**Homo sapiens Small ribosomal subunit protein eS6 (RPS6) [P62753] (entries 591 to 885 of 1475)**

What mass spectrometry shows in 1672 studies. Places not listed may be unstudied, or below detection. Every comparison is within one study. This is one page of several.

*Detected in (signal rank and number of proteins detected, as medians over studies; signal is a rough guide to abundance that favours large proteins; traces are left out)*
* teratoma; #420 of 3400 (1 study)
* primary hepatocytes; #500 of 4900 (3 studies, 370 to 540)
* CHME3 cells; #440 of 3800 (1 study)
* MCF7 and T47D cells; #610 of 7400 (1 study)
* bronchial epithelial cells (Homo sapiens with Severe acute respiratory syndrome-related coronavirus); #530 of 5400 (1 study)
* transplanted colon organoids; #490 of 4700 (1 study)
* pelvis; #530 of 5400 (1 study)
* A549-hACE2 cells; #590 of 6700 (1 study)
* intervertebral disc (Homo sapiens with Mycobacterium tuberculosis); #270 of 1400 (1 study)
* amnion; #330 of 2100 (1 study)
* glioblastoma stem cells; #400 of 2900 (2 studies, 340 to 450)
* outer annulus fibrosus; #280 of 1500 (1 study)
* peripheral blood mononuclear cells; #570 of 5900 (5 studies, 130 to 2000)
* T2 cells; #500 of 4700 (1 study)
* frontal lobe; #400 of 3000 (1 study)
* OCI-Ly1 cells; #660 of 7900 (1 study)
* intracellular in epithelial cells (Pseudomonas aeruginosa with Homo sapiens); #480 of 4200 (1 study)
* HEK293T cells (Homo sapiens with Severe acute respiratory syndrome coronavirus 2); #540 of 5200 (1 study)
* articular cartilage; #460 of 3800 (2 studies, 380 to 550)
* hepatocytes; #450 of 3500 (7 studies, 360 to 510)
* cerebral organoids; #560 of 5400 (9 studies, middle half 350 to 660)
* inner annulus fibrosus; #240 of 970 (1 study)
* Hep3B2.1-7 cells; #630 of 6600 (1 study)
* iPSC-derived microglia; #540 of 4800 (4 studies, 150 to 1700)
* ventricular zone; #400 of 2600 (1 study)
* BT12 cells; #380 of 2400 (1 study)
* bone marrow-derived mesenchymal stromal cells; #200 of 650 (1 study)
* endometrium; #500 of 4000 (1 study)
* 2102Ep cells; #450 of 3200 (1 study)
* adrenal gland; #630 of 6300 (3 studies, 200 to 880)
* macrophages; #480 of 3600 (2 studies, 400 to 550)
* interventricular septum; #580 of 5400 (1 study)
* stem cell-derived cardiomyocyte aggregates; #500 of 4000 (1 study)
* NUGC-4 cells; #380 of 2300 (1 study)
* oral squamous cell carcinoma tissue; #330 of 1700 (1 study)
* hepatocyte spheroids; #450 of 3200 (3 studies, 430 to 570)
* SUIT-2.028 cells; #340 of 1700 (1 study)
* memory T cells; #600 of 5500 (1 study)
* NCI-H292 cells; #360 of 2000 (1 study)
* 92-1 cells; #440 of 2900 (1 study)
* cartilage chondrocytes; #450 of 3100 (1 study)
* ileum; #480 of 3500 (1 study)
* HCC38 cells; #250 of 960 (1 study)
* skeletal muscle myotubes; #480 of 3400 (2 studies, 330 to 630)
* thoracic aorta; #680 of 6800 (1 study)
* bladder cancer cell lines; #580 of 4900 (1 study)
* retinal pigment epithelium; #700 of 7100 (1 study)
* endothelial cells; #430 of 2700 (2 studies, 360 to 500)
* liver spheroids; #510 of 3700 (2 studies, 500 to 520)
* midbrain organoids; #660 of 6300 (1 study)
* SCaBER cells; #620 of 5400 (1 study)
* breast lobules; #260 of 900 (1 study)
* intestinal epithelial cell monolayers; #630 of 5500 (1 study)
* fibroblasts (Homo sapiens with Murine respirovirus); #730 of 7300 (1 study)
* chorionic villi; #290 of 1100 (2 studies, 230 to 340)
* tumor-associated macrophages; #580 of 4700 (2 studies, 490 to 680)
* DKFZ-BT40 cells; #650 of 5600 (1 study)
* urinary bladder; #480 of 3100 (2 studies, 420 to 530)
* ileal surface epithelium; #280 of 1100 (1 study)
* thrombus; #420 of 2300 (1 study)
* gastric tumor tissue; #330 of 1500 (1 study)
* cortical plate; #440 of 2600 (1 study)
* UM-UC-3 cells; #560 of 4100 (2 studies, 180 to 940)
* gingiva; #330 of 1400 (1 study)
* HFFF-TERT fibroblasts (Homo sapiens with Human betaherpesvirus 5); #730 of 7000 (2 studies, 460 to 1000)
* tonsil; #520 of 3600 (2 studies, 340 to 710)
* choroid plexus organoids; #700 of 6300 (1 study)
* C-33 A cells; #330 of 1400 (1 study)
* tubulointerstitium; #320 of 1300 (1 study)
* iPSC-derived cardioids; #600 of 4600 (1 study)
* iPS cells; #520 of 3400 (5 studies, 170 to 620)
* dental pulp stem cells; #590 of 4400 (1 study)
* liver; #620 of 4700 (21 studies, middle half 520 to 770)
* PL45 cells; #450 of 2500 (1 study)
* iPSC-derived midbrain dopaminergic neurons; #750 of 6800 (2 studies, 210 to 1300)
* glomeruli; #360 of 1600 (3 studies, 180 to 480)
* colon organoids; #530 of 3300 (3 studies, 320 to 780)
* 3D intestinal model; #300 of 1100 (1 study)
* LM2 cells; #790 of 7400 (1 study)
* NP/inner annulus fibrosus; #290 of 990 (1 study)
* 2-cell embryo; #730 of 6100 (1 study)
* myocardium; #500 of 2800 (1 study)
* distal colon; #370 of 1600 (1 study)
* chronic lymphocytic leukemia cells; #600 of 4000 (2 studies, 100 to 1100)
* cancer-associated fibroblasts; #770 of 6700 (2 studies, 710 to 830)
* CHP-212 cells; #410 of 1900 (1 study)
* proximal colon; #370 of 1600 (1 study)
* 3D bone model; #550 of 3300 (1 study)
* pancreatic tumor; #680 of 5100 (4 studies, 180 to 1000)
* umbilical cord blood; #450 of 2200 (1 study)
* aortic valve; #600 of 3800 (1 study)
* PANC-1 and stellate cell co-culture; #460 of 2200 (1 study)
* iPSC-derived retinal pigment epithelium; #850 of 7600 (1 study)
* 3D intestinal model (Homo sapiens with Entamoeba histolytica); #340 of 1200 (1 study)
* pelvis bone marrow; #730 of 5500 (1 study)
* Capan-2 cells; #480 of 2400 (3 studies, 290 to 620)
* gingival crevicular fluid (Homo sapiens with microbial community); #490 of 2500 (1 study)
* pancreatic duct-like organoids; #710 of 5200 (2 studies, 380 to 1000)
* lymphoblastoid cells; #600 of 3600 (2 studies, 490 to 700)
* RD cells (Homo sapiens with Enterovirus A71); #510 of 2600 (1 study)
* endometrial stromal cells; #360 of 1300 (1 study)
* menstrual blood-derived mesenchymal stem cells; #360 of 1300 (1 study)
* medulloblastoma; #890 of 7700 (2 studies, 560 to 1200)
* MO3.13 cells; #440 of 1800 (4 studies, 360 to 520)
* coronary artery smooth muscle cells; #610 of 3600 (2 studies, 550 to 680)
* jejunal enterocytes; #810 of 6200 (1 study)
* outer foreskin; #250 of 600 (1 study)
* NCI-H929 cells; #950 of 8500 (1 study)
* BT-474 cells; #790 of 5800 (4 studies, 190 to 1400)
* decidua; #450 of 1900 (1 study)
* inner foreskin; #250 of 580 (1 study)
* ReN-derived astrocytes; #500 of 2300 (1 study)
* blood neutrophils; #620 of 3500 (10 studies, middle half 490 to 740)
* SNU-475 cells; #340 of 1000 (1 study)
* JJN-3 cells; #980 of 8400 (1 study)
* organotypic epidermis; #870 of 6700 (1 study)
* AsPC-1 cells; #680 of 4000 (3 studies, 310 to 750)
* MDA-MB-415 cells; #690 of 4000 (1 study)
* jejunal mucosa; #870 of 6400 (1 study)
* Patu-T cells; #570 of 2800 (1 study)
* BeWo b30 cells; #690 of 4000 (1 study)
* nasal mucosa; #540 of 2400 (2 studies, 500 to 580)
* UPMM3 cells; #630 of 3200 (1 study)
* gastric tumor stroma; #440 of 1500 (1 study)
* iPSC-derived cortical neurons; #820 of 5500 (2 studies, 220 to 1400)
* foreskin fibroblasts; #610 of 3000 (3 studies, 510 to 790)
* naive pluripotent stem cells; #730 of 4300 (1 study)
* HPAF-II cells; #690 of 3800 (2 studies, 320 to 1100)
* pancreatic tumor stroma; #490 of 1900 (1 study)
* cultured breast cell line; #940 of 6900 (1 study)
* RERF-LC-KJ cells; #640 of 3300 (1 study)
* liver microtissues; #410 of 1300 (1 study)
* tumor interstitial fluid; #540 of 2200 (1 study)
* epithelium overlying fibroblastic foci; #570 of 2500 (1 study)
* brown adipocytes; #630 of 3100 (1 study)
* glioblastoma tumor; #640 of 3100 (1 study)
* urothelial tumor cells; #700 of 3700 (1 study)
* hepatic progenitor cells; #660 of 3400 (1 study)
* thyroid; #500 of 1900 (3 studies, 380 to 800)
* circulating osteoprogenitor cells; #610 of 2900 (1 study)
* synovial membrane; #960 of 7000 (1 study)
* air-liquid interface bronchial epithelial cultures (Homo sapiens with Rhinovirus C); #500 of 1900 (1 study)
* MDA-MB-231-LM2 cells; #860 of 5600 (1 study)
* high-grade glioma; #680 of 3500 (2 studies, 420 to 950)
* HFF-1 cells (Homo sapiens with Monkeypox virus); #650 of 3000 (1 study)
* THP-1 macrophages (Homo sapiens with Vaccinia virus); #1000 of 7200 (1 study)
* pancreatic cancer cell lines; #700 of 3500 (1 study)
* small airway; #610 of 2600 (1 study)
* CFPAC-1 cells; #560 of 2200 (2 studies, 270 to 840)
* testis; #740 of 3900 (2 studies, 180 to 1300)
* uterine fluid; #600 of 2400 (1 study)
* coronary artery; #360 of 880 (1 study)
* colorectal cancer organoids; #960 of 6200 (3 studies, 310 to 1200)
* MDA-MB-436 cells; #500 of 1600 (1 study)
* internal thoracic artery endothelial cells; #680 of 3000 (1 study)
* WI-38 cells; #620 of 2500 (1 study)
* K029A cells; #1000 of 6600 (1 study)
* bone marrow stromal stem cells; #750 of 3700 (1 study)
* myospheres; #620 of 2500 (1 study)
* substantia nigra; #880 of 4800 (3 studies, 640 to 1100)
* giant cell tumor of bone cells; #1100 of 7000 (1 study)
* muscle-tendon tissue; #690 of 3000 (1 study)
* colon mucosa; #780 of 3700 (4 studies, 700 to 1200)
* paraganglioma; #750 of 3500 (1 study)
* Tig120 fibroblasts; #750 of 3500 (1 study)
* breast; #610 of 2300 (6 studies, 220 to 750)
* sonicate fluid; #670 of 2700 (1 study)
* intestine; #630 of 2400 (2 studies, 260 to 1000)
* monocytes (Homo sapiens with Zika virus); #700 of 2800 (1 study)
* urothelial tumoroids; #810 of 3800 (1 study)
* kidney cortex; #730 of 3100 (3 studies, 240 to 1000)
* DKFZ-BT66 cells; #1000 of 5700 (1 study)
* glomerulus; #560 of 1800 (5 studies, 100 to 700)
* adipocytes; #810 of 3700 (2 studies, 790 to 820)
* D283 Med cells; #1300 of 9600 (1 study)
* tear fluid; #730 of 3000 (5 studies, 630 to 950)
* iPSC-derived skeletal muscle cells; #450 of 1200 (1 study)
* terminal ileum; #520 of 1500 (1 study)
* trigeminal ganglion; #640 of 2300 (1 study)
* heart; #710 of 2800 (5 studies, 550 to 1100)
* meningioma; #620 of 2100 (1 study)
* nucleus pulposus; #390 of 830 (1 study)
* LS1034 cells; #1200 of 7900 (1 study)
* amniotic fluid cells; #650 of 2200 (2 studies, 200 to 1100)
* right atrium; #1000 of 5200 (2 studies, 780 to 1200)
* prostate tumor xenograft; #540 of 1500 (1 study)
* cervix; #300 of 460 (1 study)
* intestinal organoids; #480 of 1200 (2 studies, 95 to 870)
* RMG-1 cells; #700 of 2500 (1 study)
* skin mast cells; #760 of 2900 (1 study)
* skeletal muscle; #680 of 2300 (14 studies, middle half 560 to 1100)
* EBC-1 cells; #1000 of 5000 (2 studies, 440 to 1600)
* entorhinal cortex; #990 of 4800 (1 study)
* retina; #910 of 4100 (2 studies, 620 to 1200)
* sensorimotor cortex; #810 of 3200 (1 study)
* medial ganglionic eminence; #390 of 760 (1 study)
* osteosarcoma cells; #1200 of 7100 (1 study)
* sperm; #730 of 2600 (9 studies, middle half 500 to 820)
* left ventricle; #1000 of 5000 (5 studies, 570 to 1700)
* visceral adipose tissue; #700 of 2400 (2 studies, 510 to 890)
* osteoblasts; #1200 of 7100 (1 study)
* stem cell-derived islets; #990 of 4700 (1 study)
* MCF7-TR cells; #520 of 1300 (1 study)
* cervical squamous cell carcinoma cells; #1200 of 6300 (1 study)
* metastatic tumor; #670 of 2100 (1 study)
* middle temporal gyrus; #840 of 3200 (1 study)
* cartilage; #370 of 620 (1 study)
* cortex-derived Silk-Ovarioids; #360 of 580 (1 study)
* craniopharyngioma; #900 of 3600 (1 study)
* kidney tubulointerstitium; #1200 of 6800 (1 study)
* WaGa cells (Homo sapiens with Merkel cell polyomavirus); #970 of 4200 (1 study)
* cerebral cortex; #1000 of 4600 (6 studies, 510 to 1400)
* medulla-derived Silk-Ovarioids; #370 of 580 (1 study)
* heart left ventricle; #1100 of 5500 (3 studies, 570 to 1300)
* parietal cortex; #930 of 3700 (1 study)
* QH cells; #910 of 3500 (1 study)
* blood; #900 of 3400 (1 study)
* mesangial cells; #1300 of 6800 (1 study)
* bronchoalveolar lavage fluid; #890 of 3300 (2 studies, 870 to 900)
* HCCLM3 cells; #1200 of 5800 (1 study)
* neutrophils; #860 of 3100 (4 studies, 420 to 1200)
* dermal interstitial fluid; #560 of 1300 (1 study)
* mature monocyte-derived dendritic cells (Homo sapiens with human herpesvirus 2); #970 of 3800 (1 study)
* SW1463 cells; #1500 of 8600 (1 study)
* monocyte-derived mature dendritic cells (Homo sapiens with Human alphaherpesvirus 2); #1000 of 3900 (1 study)
* UPMM2 cells; #890 of 3000 (1 study)
* prostate; #820 of 2500 (3 studies, 120 to 1400)
* alveoli; #610 of 1400 (1 study)
* right atrial appendage; #1000 of 3900 (1 study)
* SiHa cells; #630 of 1400 (1 study)
* colon submucosa/wall; #910 of 3000 (1 study)
* femoral artery; #1000 of 3600 (1 study)
* white matter; #1000 of 3600 (3 studies, 990 to 2500)
* ACH-3P cells; #860 of 2600 (1 study)
* lateral ganglionic eminence; #470 of 770 (1 study)
* seminal plasma; #480 of 780 (1 study)
* semen; #720 of 1800 (1 study)
* skull; #1100 of 4200 (2 studies, 420 to 1800)
* cerebellum; #1100 of 3700 (4 studies, 500 to 1500)
* subcutaneous adipose tissue; #1100 of 3900 (3 studies, 490 to 1400)
* hippocampus; #1100 of 4100 (4 studies, 560 to 1700)
* 1411H cells; #810 of 2100 (1 study)
* gingival crevicular fluid; #530 of 880 (1 study)
* PeTa cells; #1100 of 3700 (1 study)
* sputum; #850 of 2200 (2 studies, 450 to 1200)
* monocyte-derived mature dendritic cells; #1100 of 3900 (1 study)
* brain; #1300 of 4700 (5 studies, 960 to 2600)
* saliva (microbial community with Homo sapiens); #630 of 1100 (1 study)
* tear fluid and conjunctival cells; #620 of 1100 (1 study)
* prefrontal cortex; #760 of 1600 (3 studies, 730 to 1000)
* left atrium; #1400 of 5300 (1 study)
* skull bone marrow; #1300 of 4300 (1 study)
* cultured adipocytes; #1500 of 6000 (1 study)
* adrenal medulla; #950 of 2400 (1 study)
* HFF cells infected with parasites (Toxoplasma gondii with Homo sapiens); #1200 of 4000 (1 study)
* kidney; #1100 of 3100 (8 studies, middle half 820 to 1300)
* upper respiratory tract swabs (Homo sapiens with Severe acute respiratory syndrome coronavirus 2); #680 of 1200 (1 study)
* acute myeloid leukemia cells; #1300 of 4300 (1 study)
* anus; #990 of 2600 (1 study)
* sweat; #610 of 940 (1 study)
* monocyte-derived mature dendritic cells (Homo sapiens with Human alphaherpesvirus 1); #1300 of 3900 (1 study)
* appendix; #900 of 2000 (1 study)
* frontal cortex; #1300 of 4100 (3 studies, 560 to 2400)
* adipose tissue mast cells; #1100 of 3000 (1 study)
* HCA2 fibroblasts; #900 of 2000 (1 study)
* ABC-1 cells; #1200 of 3300 (1 study)
* vertebra bone marrow; #1500 of 5400 (1 study)
* urine; #960 of 2100 (2 studies, 730 to 1200)
* mitral valve; #1100 of 3000 (1 study)
* meninges; #1100 of 2800 (2 studies, 870 to 1300)
* drain fluid; #810 of 1500 (1 study)
* follicular fluid; #660 of 980 (1 study)
* soleus muscle; #1700 of 5800 (1 study)
* premotor cortex; #1300 of 3700 (1 study)
* left ventricle myocardium; #1200 of 2800 (1 study)
* motor cortex; #1300 of 3000 (1 study)
* ocular surface; #920 of 1600 (1 study)
* temporal cortex; #1600 of 4800 (2 studies, 1000 to 2200)
* Hs68 cells; #790 of 1200 (1 study)
* intervertebral disc; #900 of 1400 (1 study)
* occipital cortex; #1500 of 3800 (1 study)
* placenta; #960 of 1600 (3 studies, 530 to 990)
* VM-Cub-1 cells; #1200 of 2400 (1 study)
* dorsolateral prefrontal cortex; #1300 of 2800 (1 study)
* skeletal muscle fibers; #1200 of 2300 (6 studies, 470 to 1700)
* oocytes; #1100 of 1900 (1 study)
* infrarenal aorta; #1300 of 2300 (1 study)
* BJ fibroblasts; #1300 of 2500 (1 study)
* iris; #1500 of 2800 (1 study)
* seminal vesicle; #1200 of 1800 (1 study)
* temporal artery; #1900 of 4200 (1 study)
* pleura; #2200 of 5500 (1 study)
* occipital artery; #2000 of 4200 (1 study)
* SW1710 cells; #1600 of 2500 (1 study)
* temporal lobe; #2200 of 3800 (1 study)